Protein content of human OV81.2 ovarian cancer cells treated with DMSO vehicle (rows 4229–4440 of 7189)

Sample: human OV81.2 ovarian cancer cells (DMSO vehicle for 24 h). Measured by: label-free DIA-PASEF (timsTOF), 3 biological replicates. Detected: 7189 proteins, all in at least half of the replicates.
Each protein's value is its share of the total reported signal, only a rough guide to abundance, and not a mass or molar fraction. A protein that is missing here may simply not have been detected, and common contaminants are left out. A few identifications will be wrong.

rank,gene,protein id,description,amount (ppm),found in
4229,THNSL1,Q8IYQ7,Threonine synthase-like 1,28,3/3
4230,CHCHD2,Q9Y6H1,Coiled-coil-helix-coiled-coil-helix domain-containing protein 2,28,3/3
4231,RUSF1,Q96GQ5,RUS family member 1,28,3/3
4232,PYROXD1,Q8WU10,Pyridine nucleotide-disulfide oxidoreductase domain-containing protein 1,28,3/3
4233,RABEP1,Q15276,Rab GTPase-binding effector protein 1,28,3/3
4234,MAP7D3,Q8IWC1,MAP7 domain-containing protein 3,28,3/3
4235,VPS11,Q9H270,Vacuolar protein sorting-associated protein 11 homolog,28,3/3
4236,EYA4,O95677,Protein phosphatase EYA4,28,3/3
4237,MRPL51,Q4U2R6,Large ribosomal subunit protein mL51,28,3/3
4238,ARHGAP29,Q52LW3,Rho GTPase-activating protein 29,28,3/3
4239,KYAT1,Q16773,Kynurenine--oxoglutarate transaminase 1,28,3/3
4240,PCCB,P05166,"Propionyl-CoA carboxylase beta chain, mitochondrial",28,3/3
4241,CDS2,O95674,Phosphatidate cytidylyltransferase 2,28,3/3
4242,GLCE,O94923,D-glucuronyl C5-epimerase,28,3/3
4243,STAT5B,P51692,Signal transducer and activator of transcription 5B,28,3/3
4244,BDH2,Q9BUT1,Dehydrogenase/reductase SDR family member 6,28,3/3
4245,ERAL1,O75616,"GTPase Era, mitochondrial",28,3/3
4246,MELK,Q14680,Maternal embryonic leucine zipper kinase,28,3/3
4247,PI4KA,P42356,Phosphatidylinositol 4-kinase alpha,28,3/3
4248,HSP90AA2P,Q14568,Heat shock protein HSP 90-alpha A2,28,3/3
4249,ANKRD50,Q9ULJ7,Ankyrin repeat domain-containing protein 50,28,3/3
4250,CDK2AP1,O14519,Cyclin-dependent kinase 2-associated protein 1,28,3/3
4251,SUZ12,Q15022,Polycomb protein SUZ12,28,3/3
4252,RFC1,P35251,Replication factor C subunit 1,28,3/3
4253,BAG4,O95429,BAG family molecular chaperone regulator 4,28,3/3
4254,CPD,O75976,Carboxypeptidase D,28,3/3
4255,HEXIM2,Q96MH2,Protein HEXIM2,28,3/3
4256,SRD5A3,Q9H8P0,Polyprenal reductase,28,3/3
4257,GPT2,Q8TD30,Alanine aminotransferase 2,28,3/3
4258,COL6A3,P12111,Collagen alpha-3(VI) chain,28,3/3
4259,VPS36,Q86VN1,Vacuolar protein-sorting-associated protein 36,28,3/3
4260,SIX4,Q9UIU6,Homeobox protein SIX4,28,3/3
4261,ASCC3,Q8N3C0,Activating signal cointegrator 1 complex subunit 3,28,3/3
4262,CPT2,P23786,"Carnitine O-palmitoyltransferase 2, mitochondrial",28,3/3
4263,CREB1,P16220,Cyclic AMP-responsive element-binding protein 1,28,3/3
4264,STAG1,Q8WVM7,Cohesin subunit SA-1,28,3/3
4265,DNAJB6,O75190,DnaJ homolog subfamily B member 6,28,3/3
4266,DHRS3,O75911,Short-chain dehydrogenase/reductase 3,28,3/3
4267,UBE2E1,P51965,Ubiquitin-conjugating enzyme E2 E1,28,3/3
4268,ANKMY2,Q8IV38,Ankyrin repeat and MYND domain-containing protein 2,28,3/3
4269,TSR2,Q969E8,Pre-rRNA-processing protein TSR2 homolog,28,3/3
4270,ANKRD13A,Q8IZ07,Ankyrin repeat domain-containing protein 13A,28,3/3
4271,SLC35A3,Q9Y2D2,UDP-N-acetylglucosamine transporter,28,3/3
4272,WRN,Q14191,Bifunctional 3'-5' exonuclease/ATP-dependent helicase WRN,28,3/3
4273,SAMD4B,Q5PRF9,Protein Smaug homolog 2,28,3/3
4274,AKAP8,O43823,A-kinase anchor protein 8,28,3/3
4275,PDF,Q9HBH1,"Peptide deformylase, mitochondrial",28,3/3
4276,RIOK3,O14730,Serine/threonine-protein kinase RIO3,28,3/3
4277,KAT5,Q92993,Histone acetyltransferase KAT5,28,3/3
4278,ORC1,Q13415,Origin recognition complex subunit 1,28,3/3
4279,DGLUCY,Q7Z3D6,"D-glutamate cyclase, mitochondrial",28,3/3
4280,BRPF1,P55201,Peregrin,28,3/3
4281,ESS2,Q96DF8,Splicing factor ESS-2 homolog,28,3/3
4282,TRIM24,O15164,Transcription intermediary factor 1-alpha,28,3/3
4283,SQLE,Q14534,Squalene monooxygenase,28,3/3
4284,MAPK8,P45983,Mitogen-activated protein kinase 8,28,3/3
4285,TXNL4B,Q9NX01,Thioredoxin-like protein 4B,28,3/3
4286,C9orf85,Q96MD7,Uncharacterized protein C9orf85,28,3/3
4287,POM121C,A8CG34,Nuclear envelope pore membrane protein POM 121C,28,3/3
4288,NME7,Q9Y5B8,Nucleoside diphosphate kinase homolog 7,28,3/3
4289,EEF1AKMT2,Q5JPI9,EEF1A lysine methyltransferase 2,28,3/3
4290,SLFN5,Q08AF3,Schlafen family member 5,28,3/3
4291,CENPF,P49454,Centromere protein F,28,3/3
4292,DDR2,Q16832,Discoidin domain-containing receptor 2,28,3/3
4293,POLD3,Q15054,DNA polymerase delta subunit 3,28,3/3
4294,DPH7,Q9BTV6,Diphthine methyltransferase,28,3/3
4295,SMARCE1,Q969G3,SWI/SNF-related matrix-associated actin-dependent regulator of chromatin subfamily E member 1,28,3/3
4296,NOL12,Q9UGY1,Nucleolar protein 12,28,3/3
4297,MED26,O95402,Mediator of RNA polymerase II transcription subunit 26,27,3/3
4298,NDUFB3,O43676,NADH dehydrogenase [ubiquinone] 1 beta subcomplex subunit 3,27,3/3
4299,NSRP1,Q9H0G5,Nuclear speckle splicing regulatory protein 1,27,3/3
4300,BNIP3,Q12983,BCL2/adenovirus E1B 19 kDa protein-interacting protein 3,27,3/3
4301,CEP350,Q5VT06,Centrosome-associated protein 350,27,3/3
4302,DTD1,Q8TEA8,D-aminoacyl-tRNA deacylase 1,27,3/3
4303,STEAP3,Q658P3,Metalloreductase STEAP3,27,3/3
4304,CCDC127,Q96BQ5,Coiled-coil domain-containing protein 127,27,3/3
4305,MBD3,O95983,Methyl-CpG-binding domain protein 3,27,3/3
4306,TRIT1,Q9H3H1,tRNA dimethylallyltransferase,27,3/3
4307,TOMM7,Q9P0U1,Mitochondrial import receptor subunit TOM7 homolog,27,3/3
4308,HAUS3,Q68CZ6,HAUS augmin-like complex subunit 3,27,3/3
4309,NBEAL2,Q6ZNJ1,Neurobeachin-like protein 2,27,3/3
4310,SOS1,Q07889,Son of sevenless homolog 1,27,3/3
4311,ZSWIM8,A7E2V4,Zinc finger SWIM domain-containing protein 8,27,3/3
4312,SENP2,Q9HC62,Sentrin-specific protease 2,27,3/3
4313,NUB1,Q9Y5A7,NEDD8 ultimate buster 1,27,3/3
4314,PPP1R14B,Q96C90,Protein phosphatase 1 regulatory subunit 14B,27,3/3
4315,MRPL43,Q8N983,Large ribosomal subunit protein mL43,27,3/3
4316,ECE1,P42892,Endothelin-converting enzyme 1,27,3/3
4317,WTAP,Q15007,Pre-mRNA-splicing regulator WTAP,27,3/3
4318,ANKRD39,Q53RE8,Ankyrin repeat domain-containing protein 39,27,3/3
4319,KIF3A,Q9Y496,Kinesin-like protein KIF3A,27,3/3
4320,MED14,O60244,Mediator of RNA polymerase II transcription subunit 14,27,3/3
4321,TRIR,Q9BQ61,Telomerase RNA component interacting RNase,27,3/3
4322,ATP11B,Q9Y2G3,Phospholipid-transporting ATPase IF,27,3/3
4323,LTV1,Q96GA3,Protein LTV1 homolog,27,3/3
4324,FBXL18,Q96ME1,F-box/LRR-repeat protein 18,27,3/3
4325,FHL3,Q13643,Four and a half LIM domains protein 3,27,3/3
4326,PFKFB4,Q16877,"6-phosphofructo-2-kinase/fructose-2,6-bisphosphatase 4",27,3/3
4327,CAMK2D,Q13557,Calcium/calmodulin-dependent protein kinase type II subunit delta,27,3/3
4328,RPS6KA4,O75676,Ribosomal protein S6 kinase alpha-4,27,3/3
4329,TUBA1A,Q71U36,Tubulin alpha-1A chain,27,3/3
4330,MICA,Q29983,MHC class I polypeptide-related sequence A,27,3/3
4331,KSR1,Q8IVT5,Kinase suppressor of Ras 1,27,3/3
4332,ATP9A,O75110,Probable phospholipid-transporting ATPase IIA,27,3/3
4333,ECSIT,Q9BQ95,"Evolutionarily conserved signaling intermediate in Toll pathway, mitochondrial",27,3/3
4334,HMMR,O75330,Hyaluronan mediated motility receptor,27,3/3
4335,TRIM65,Q6PJ69,E3 ubiquitin-protein ligase TRIM65,27,3/3
4336,DIP2B,Q9P265,Disco-interacting protein 2 homolog B,27,3/3
4337,SCARB1,Q8WTV0,Scavenger receptor class B member 1,27,3/3
4338,LARP1B,Q659C4,La-related protein 1B,27,3/3
4339,ABCA2,Q9BZC7,ATP-binding cassette sub-family A member 2,27,3/3
4340,ITGB5,P18084,Integrin beta-5,27,3/3
4341,BNIP1,Q12981,Vesicle transport protein SEC20,27,3/3
4342,NEPRO,Q6NW34,Nucleolus and neural progenitor protein,27,3/3
4343,BAG5,Q9UL15,BAG family molecular chaperone regulator 5,27,3/3
4344,UQCC2,Q9BRT2,Ubiquinol-cytochrome c reductase complex assembly factor 2,27,3/3
4345,SSH3,Q8TE77,Protein phosphatase Slingshot homolog 3,27,3/3
4346,SPNS1,Q9H2V7,Protein spinster homolog 1,27,3/3
4347,ELMO2,Q96JJ3,Engulfment and cell motility protein 2,27,3/3
4348,SLC39A10,Q9ULF5,Zinc transporter ZIP10,27,3/3
4349,COL11A1,P12107,Collagen alpha-1(XI) chain,27,3/3
4350,CMC1,Q7Z7K0,COX assembly mitochondrial protein homolog,27,3/3
4351,PCYOX1L,Q8NBM8,Prenylcysteine oxidase 1-like,27,3/3
4352,GPATCH8,Q9UKJ3,G patch domain-containing protein 8,27,3/3
4353,ZWILCH,Q9H900,Protein zwilch homolog,27,3/3
4354,VPS50,Q96JG6,Syndetin,27,3/3
4355,RNGTT,O60942,mRNA-capping enzyme,27,3/3
4356,NKIRAS1,Q9NYS0,NF-kappa-B inhibitor-interacting Ras-like protein 1,27,3/3
4357,FAT2,Q9NYQ8,Protocadherin Fat 2,27,3/3
4358,ATP2C1,P98194,Calcium-transporting ATPase type 2C member 1,27,3/3
4359,IFRD2,Q12894,Interferon-related developmental regulator 2,27,3/3
4360,ZFYVE27,Q5T4F4,Protrudin,27,3/3
4361,ITGB2,P05107,Integrin beta-2,27,3/3
4362,CIAO3,Q9H6Q4,Cytosolic iron-sulfur assembly component 3,27,3/3
4363,MRPS26,Q9BYN8,Small ribosomal subunit protein mS26,27,3/3
4364,RAB9B,Q9NP90,Ras-related protein Rab-9B,27,3/3
4365,RAI14,Q9P0K7,Ankycorbin,27,3/3
4366,BUB1,O43683,Mitotic checkpoint serine/threonine-protein kinase BUB1,27,3/3
4367,TLN2,Q9Y4G6,Talin-2,27,3/3
4368,CCNL2,Q96S94,Cyclin-L2,27,3/3
4369,ASCC2,Q9H1I8,Activating signal cointegrator 1 complex subunit 2,27,3/3
4370,RAB3D,O95716,Ras-related protein Rab-3D,27,3/3
4371,C18orf21,Q32NC0,UPF0711 protein C18orf21,27,3/3
4372,EPN1,Q9Y6I3,Epsin-1,27,3/3
4373,PHKA2,P46019,"Phosphorylase b kinase regulatory subunit alpha, liver isoform",27,3/3
4374,ACOT8,O14734,Acyl-coenzyme A thioesterase 8,27,3/3
4375,ICE2,Q659A1,Little elongation complex subunit 2,27,3/3
4376,ZNF414,Q96IQ9,Zinc finger protein 414,27,3/3
4377,STK26,Q9P289,Serine/threonine-protein kinase 26,27,3/3
4378,MRPL21,Q7Z2W9,Large ribosomal subunit protein bL21m,27,3/3
4379,MRPL1,Q9BYD6,Large ribosomal subunit protein uL1m,27,3/3
4380,ZFP91,Q96JP5,E3 ubiquitin-protein ligase ZFP91,27,3/3
4381,CHD3,Q12873,Chromodomain-helicase-DNA-binding protein 3,27,3/3
4382,PLAU,P00749,Urokinase-type plasminogen activator,27,2/3
4383,GXYLT1,Q4G148,Glucoside xylosyltransferase 1,27,3/3
4384,CARD19,Q96LW7,Caspase recruitment domain-containing protein 19,27,3/3
4385,AFDN,P55196,Afadin,27,3/3
4386,C3orf38,Q5JPI3,Uncharacterized protein C3orf38,27,3/3
4387,WDR70,Q9NW82,WD repeat-containing protein 70,27,3/3
4388,TAF4,O00268,Transcription initiation factor TFIID subunit 4,27,3/3
4389,TBC1D13,Q9NVG8,TBC1 domain family member 13,27,3/3
4390,RALBP1,Q15311,RalA-binding protein 1,26,3/3
4391,R3HCC1,Q9Y3T6,R3H and coiled-coil domain-containing protein 1,26,3/3
4392,SIPA1,Q96FS4,Signal-induced proliferation-associated protein 1,26,3/3
4393,DTNBP1,Q96EV8,Dysbindin,26,3/3
4394,NMNAT1,Q9HAN9,Nicotinamide/nicotinic acid mononucleotide adenylyltransferase 1,26,3/3
4395,NOL8,Q76FK4,Nucleolar protein 8,26,3/3
4396,OSBPL3,Q9H4L5,Oxysterol-binding protein-related protein 3,26,3/3
4397,TPRKB,Q9Y3C4,EKC/KEOPS complex subunit TPRKB,26,3/3
4398,NR2F6,P10588,Nuclear receptor subfamily 2 group F member 6,26,3/3
4399,LEMD2,Q8NC56,LEM domain-containing protein 2,26,3/3
4400,TTC4,O95801,Tetratricopeptide repeat protein 4,26,3/3
4401,PI4KB,Q9UBF8,Phosphatidylinositol 4-kinase beta,26,3/3
4402,CLASP1,Q7Z460,CLIP-associating protein 1,26,3/3
4403,VPS13A,Q96RL7,Intermembrane lipid transfer protein VPS13A,26,3/3
4404,ROBO1,Q9Y6N7,Roundabout homolog 1,26,3/3
4405,ANKLE2,Q86XL3,Ankyrin repeat and LEM domain-containing protein 2,26,3/3
4406,LGALS3BP,Q08380,Galectin-3-binding protein,26,3/3
4407,CYBC1,Q9BQA9,Cytochrome b-245 chaperone 1,26,3/3
4408,ERGIC2,Q96RQ1,Endoplasmic reticulum-Golgi intermediate compartment protein 2,26,3/3
4409,NDUFB11,Q9NX14,"NADH dehydrogenase [ubiquinone] 1 beta subcomplex subunit 11, mitochondrial",26,3/3
4410,DDX59,Q5T1V6,Probable ATP-dependent RNA helicase DDX59,26,3/3
4411,PPWD1,Q96BP3,Peptidylprolyl isomerase domain and WD repeat-containing protein 1,26,3/3
4412,MAVS,Q7Z434,Mitochondrial antiviral-signaling protein,26,3/3
4413,OSBPL11,Q9BXB4,Oxysterol-binding protein-related protein 11,26,3/3
4414,KIF1C,O43896,Kinesin-like protein KIF1C,26,3/3
4415,RNF121,Q9H920,E3 ubiquitin ligase RNF121,26,3/3
4416,ZBTB7B,O15156,Zinc finger and BTB domain-containing protein 7B,26,3/3
4417,LAYN,Q6UX15,Layilin,26,3/3
4418,TOPBP1,Q92547,DNA topoisomerase 2-binding protein 1,26,3/3
4419,ATRX,P46100,Transcriptional regulator ATRX,26,3/3
4420,TRIM16,O95361,Tripartite motif-containing protein 16,26,3/3
4421,MVB12A,Q96EY5,Multivesicular body subunit 12A,26,3/3
4422,MLST8,Q9BVC4,Target of rapamycin complex subunit LST8,26,3/3
4423,LLGL1,Q15334,Lethal(2) giant larvae protein homolog 1,26,3/3
4424,CASKIN2,Q8WXE0,Caskin-2,26,3/3
4425,KIF14,Q15058,Kinesin-like protein KIF14,26,3/3
4426,ACTR1B,P42025,Beta-centractin,26,3/3
4427,FNDC3A,Q9Y2H6,Fibronectin type-III domain-containing protein 3A,26,3/3
4428,TANGO6,Q9C0B7,Transport and Golgi organization protein 6 homolog,26,3/3
4429,ERLEC1,Q96DZ1,Endoplasmic reticulum lectin 1,26,3/3
4430,DR1,Q01658,Protein Dr1,26,3/3
4431,MSRA,Q9UJ68,Mitochondrial peptide methionine sulfoxide reductase,26,3/3
4432,USP48,Q86UV5,Ubiquitin carboxyl-terminal hydrolase 48,26,3/3
4433,CNOT9,Q92600,CCR4-NOT transcription complex subunit 9,26,3/3
4434,DNPH1,O43598,5-hydroxymethyl-dUMP N-hydrolase,26,3/3
4435,RNASEH2A,O75792,Ribonuclease H2 subunit A,26,3/3
4436,CCNB2,O95067,G2/mitotic-specific cyclin-B2,26,3/3
4437,SMC6,Q96SB8,Structural maintenance of chromosomes protein 6,26,3/3
4438,SIK2,Q9H0K1,Serine/threonine-protein kinase SIK2,26,3/3
4439,KDM3B,Q7LBC6,Lysine-specific demethylase 3B,26,3/3
4440,LRSAM1,Q6UWE0,E3 ubiquitin-protein ligase LRSAM1,26,3/3